**Estrogen-related receptor gamma (Esrrg) in Mus musculus**

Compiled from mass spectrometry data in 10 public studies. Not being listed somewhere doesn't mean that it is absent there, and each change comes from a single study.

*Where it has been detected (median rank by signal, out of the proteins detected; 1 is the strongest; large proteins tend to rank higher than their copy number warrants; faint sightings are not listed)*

  gastric epithelial cells [no. 2300 of 4400 (1 study)]
  retina [no. 3800 of 7300 (3 studies, 3600 to 4500)]
  cerebellum [no. 3900 of 6000 (1 study)]
  kidney [no. 4700 of 8200 (3 studies, 4100 to 6800)]
  MIN6 cells [no. 5500 of 8300 (1 study)]

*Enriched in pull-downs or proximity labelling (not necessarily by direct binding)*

  anti-PROX1 and control IgG chromatin pull-downs from crosslinked nuclear extracts of liver of adult C57BL/6N mice; PROX1 pull-down vs control IgG: quantified only in PROX1 (n=4)